Proteins in pooled, abundant-protein-depleted blood serum from healthy women

Serum from healthy women serving as controls in a breast cancer study was passed through spin columns that remove twelve of the most abundant serum proteins. This lets less abundant proteins be detected. Equal protein amounts from seven individuals were combined into each pool, then digested, labelled with isobaric tags, fractionated and analysed by LC-MS/MS.

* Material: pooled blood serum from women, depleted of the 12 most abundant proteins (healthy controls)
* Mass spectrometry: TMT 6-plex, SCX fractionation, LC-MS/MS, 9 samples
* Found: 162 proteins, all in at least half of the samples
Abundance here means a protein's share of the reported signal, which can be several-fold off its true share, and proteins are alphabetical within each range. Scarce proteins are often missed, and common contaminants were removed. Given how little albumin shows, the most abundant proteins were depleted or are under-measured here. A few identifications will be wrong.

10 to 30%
* APOA1, Apolipoprotein A-I
* C3, Complement C3

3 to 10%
* A2M, Alpha-2-macroglobulin
* ALB, Albumin
* APOA2, Apolipoprotein A-II
* APOB, Apolipoprotein B (Including Ag(X) antigen)
* B4E1Z4, cDNA FLJ55673, highly similar to Complement factor B (EC 3.4.21.47)
* HPX, Hemopexin
* SERPINA1, Alpha-1-antitrypsin

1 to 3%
* APOA4, Apolipoprotein A-IV
* CP, cDNA FLJ76826, highly similar to Homo sapiens ceruloplasmin (ferroxidase) (CP), mRNA
* D9IWP9, Beta-2-glycoprotein I
* HP, Haptoglobin
* ITIH2, Inter-alpha-trypsin inhibitor heavy chain H2
* SERPINA3, Alpha-1-antichymotrypsin
* SERPING1, Plasma protease C1 inhibitor
* TTR, Transthyretin

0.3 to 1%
* A1BG, Alpha-1B-glycoprotein
* AFM, Afamin
* AZGP1, Zinc-alpha-2-glycoprotein
* B4E1D8, cDNA FLJ51597, highly similar to C4b-binding protein alpha chain
* B7Z549, cDNA FLJ56821, highly similar to Inter-alpha-trypsin inhibitor heavy chain H1
* C5, Complement C5
* CLU, Clusterin
* F2, Prothrombin
* GC, Vitamin D-binding protein
* GSN, Gelsolin
* ORM1, Alpha-1-acid glycoprotein 1
* PLG, Plasminogen
* SERPINC1, Antithrombin-III
* SERPIND1, Heparin cofactor 2
* VTN, Vitronectin

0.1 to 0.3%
* A8K5J8, cDNA FLJ75066, highly similar to Homo sapiens complement component 1, r subcomponent (C1R), mRNA
* AMBP, Protein AMBP
* APCS, Serum amyloid P-component
* APOD, Apolipoprotein D
* APOE, Apolipoprotein E
* ATRN, Attractin
* B2R9F2, Corticosteroid-binding globulin
* B4DPP8, cDNA FLJ53075, highly similar to Kininogen-1
* B4E1B3, cDNA FLJ53950, highly similar to Angiotensinogen
* C1S, Complement C1s subcomponent
* C8A, Complement component C8 alpha chain
* C9, Complement component 9, isoform CRA_a
* D3JV41, C-X-C motif chemokine
* FGA, Fibrinogen alpha chain
* KLKB1, Plasma kallikrein
* LUM, Lumican
* PON1, Serum paraoxonase/arylesterase 1
* PROS1, Protein S
* RBP4, Retinol binding protein 4, plasma, isoform CRA_b
* SAA2-SAA4, SAA2-SAA4 readthrough
* SERPINA7, Thyroxine-binding globulin
* SERPINF1, Pigment epithelium-derived factor
* SERPINF2, Alpha-2-antiplasmin
* TF, Serotransferrin

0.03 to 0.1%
* A8K5A4, cDNA FLJ76826, highly similar to Homo sapiens ceruloplasmin (ferroxidase) (CP), mRNA
* AHSG, Alpha-2-HS-glycoprotein
* APOC3, Apolipoprotein C-III
* APOC4-APOC2, APOC4-APOC2 readthrough (NMD candidate)
* B2R582, cDNA, FLJ92374, highly similar to Homo sapiens C-type lectin domain family 3, member B (CLEC3B), mRNA
* B2R815, cDNA, FLJ93695, highly similar to Homo sapiens serpin peptidase inhibitor, clade A (alpha-1 antiproteinase, antitrypsin), member 4 (SERPINA4), mRNA
* B2R8I2, cDNA, FLJ93914, highly similar to Homo sapiens histidine-rich glycoprotein (HRG), mRNA
* C1QA, Complement C1q subcomponent subunit A
* C1QC, Complement C1q subcomponent subunit C
* C4A, Complement C4-A
* C4B, Complement C4-B
* C7, Complement component C7
* C8B, Complement component 8, beta polypeptide, isoform CRA_b
* C8G, Complement component C8 gamma chain
* CFP, Properdin
* CPN2, Carboxypeptidase N subunit 2
* FCN3, Ficolin-3
* HABP2, Factor VII-activating protease
* HBB, Hemoglobin subunit beta
* IGHG1, Immunoglobulin heavy constant gamma 1
* ITIH3, Inter-alpha-trypsin inhibitor heavy chain H3
* KNG1, Kininogen 1, isoform CRA_b
* ORM2, Alpha-1-acid glycoprotein 2
* PGLYRP2, N-acetylmuramoyl-L-alanine amidase
* Q6LAM1, Heavy chain of factor I
* THBS1, Thrombospondin 1, isoform CRA_a
* V9H1C1, Gelsolin exon 4

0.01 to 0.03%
* APOC1, Apolipoprotein C-I
* APOM, Apolipoprotein M
* B0AZL7, cDNA, FLJ79457, highly similar to Insulin-like growth factor-binding proteincomplex acid labile chain
* B2R773, cDNA, FLJ93312, highly similar to Homo sapiens adipose most abundant gene transcript 1 (APM1), mRNA
* B4DNT5, cDNA FLJ60316, highly similar to Apolipoprotein-L1
* B7Z4R8, cDNA FLJ53364, highly similar to Proteoglycan-4
* BTD, Biotinidase
* C1, C1 segment protein
* C1QB, Complement C1q subcomponent subunit B
* C6, Complement component C6
* CFHR1, Complement factor H-related protein 1
* CFI, Complement factor I
* CPB2, Carboxypeptidase B2
* CPN1, Carboxypeptidase N catalytic chain
* DKFZp686O16217, IgG H chain
* HBA1, Hemoglobin alpha-1 globin chain
* hCG_40889, HCG40889, isoform CRA_b
* HRG, Histidine-rich glycoprotein
* IGFBP3, Insulin-like growth factor-binding protein 3
* IGHA1, Immunoglobulin heavy constant alpha 1
* IGHG2, Immunoglobulin heavy constant gamma 2
* IGHM, Immunoglobulin heavy constant mu
* IGKC, Immunoglobulin kappa constant
* IGL@, IGL@ protein
* ITIH4, Inter-alpha (Globulin) inhibitor H4 (Plasma Kallikrein-sensitive glycoprotein)
* PZP, Pregnancy zone protein
* SELENOP, Selenoprotein P

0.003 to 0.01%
* A2J1M2, Rheumatoid factor RF-IP9
* A8K477, Sulfhydryl oxidase
* APOC4, Apolipoprotein C-IV
* B2M, Beta-2-microglobulin
* B4DQA0, L-selectin
* B4DVE1, cDNA FLJ53478, highly similar to Galectin-3-binding protein
* B4E180, cDNA FLJ61201, highly similar to Beta-Ala-His dipeptidase (EC 3.4.13.20)
* B4E1B2, cDNA FLJ53691, highly similar to Serotransferrin
* C2, Complement C2
* C4BPB, C4b-binding protein beta chain
* CRISP3, Cysteine-rich secretory protein 3
* F10, Coagulation factor X
* F12, Coagulation factor XII
* F9, Truncated coagulation factor IX
* GPX3, Glutathione peroxidase
* HGFAC, Hepatocyte growth factor activator serine protease
* proc, Protein C
* SERPINA5, Plasma serine protease inhibitor
* SHBG, Sex hormone-binding globulin

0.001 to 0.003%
* A8K5T0, cDNA FLJ75416, highly similar to Homo sapiens complement factor H (CFH), mRNA
* B4E3S6, cDNA, FLJ93143, highly similar to Homo sapiens complement component 7 (C7), mRNA
* B7Z8B6, cDNA FLJ56954, highly similar to Inter-alpha-trypsin inhibitor heavy chain H1
* B7Z8T3, cDNA FLJ50352, highly similar to Fetuin-B
* CST3, Cystatin-C
* GPLD1, Phosphatidylinositol-glycan-specific phospholipase D
* LCAT, Phosphatidylcholine-sterol acyltransferase
* Q5EBM2, Ig-like domain-containing protein
* Q86TT1, Full-length cDNA clone CS0DD006YL02 of Neuroblastoma of Homo sapiens (human)
* Q9H804, cDNA FLJ14022 fis, clone HEMBA1003538, weakly similar to COMPLEMENT C1R COMPONENT (EC 3.4.21.41)
* S100A8, Protein S100-A8
* TMSB4Y, Thymosin beta-4, Y-chromosomal

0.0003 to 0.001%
* B2R888, Monocyte differentiation antigen CD14
* B2RBZ5, cDNA, FLJ95778, highly similar to Homo sapiens serpin peptidase inhibitor, clade A (alpha-1 antiproteinase, antitrypsin), member 10 (SERPINA10), mRNA
* B2RC09, cDNA, FLJ95794, highly similar to Homo sapiens apolipoprotein F (APOF), mRNA
* B7Z2R9, cDNA FLJ52540, highly similar to Lysosome-associated membrane glycoprotein 2
* BCHE, BCHE protein
* DF, DF protein
* ECM1, Truncated extracellular matrix protein 1
* LYZ, Lysozyme C
* MASP1, Mannan-binding lectin serine protease 1
* Q13208, Hepatocyte growth factor-like protein homolog
* SPARC, Cysteine-rich protein
* SPP2, Secreted phosphoprotein 24

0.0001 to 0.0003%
* B4DMZ5, cDNA FLJ57826, moderately similar to Cholesteryl ester transfer protein
* LBP, LBP protein

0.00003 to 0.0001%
* F11, Coagulation factor XI
* ICAM2, Intercellular adhesion molecule 2
* LRG1, Leucine-rich alpha-2-glycoprotein
* TGFBI, Transforming growth factor-beta-induced protein ig-h3

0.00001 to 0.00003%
* B2R5U1, cDNA, FLJ92620, highly similar to Homo sapiens staphylococcal nuclease domain containing 1 (SND1),mRNA
* F5, Coagulation factor V
* HMFT1766, Leucine-rich alpha-2-glycoprotein

Complement C3 and apolipoprotein A-I lead the list. Several proteins the columns are meant to remove, including apolipoprotein A-I, albumin, alpha-1-antitrypsin, apolipoprotein A-II and alpha-2-macroglobulin, still rank near the top, so depletion was incomplete. Most other high-ranking proteins are liver-secreted plasma proteins from the complement, coagulation, protease-inhibitor and lipoprotein families, as expected for serum. Values are each protein's share of the total signal, not absolute amounts.